## Danio rerio complement component 8, gamma polypeptide (c8g)

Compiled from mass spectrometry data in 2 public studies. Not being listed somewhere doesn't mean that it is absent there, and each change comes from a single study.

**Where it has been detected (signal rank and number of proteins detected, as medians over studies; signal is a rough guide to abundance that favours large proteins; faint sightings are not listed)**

- liver  no. 2200 of 5200 (1 study)
- atrium  no. 2300 of 5300 (1 study)
- ventricle  no. 2800 of 5000 (1 study)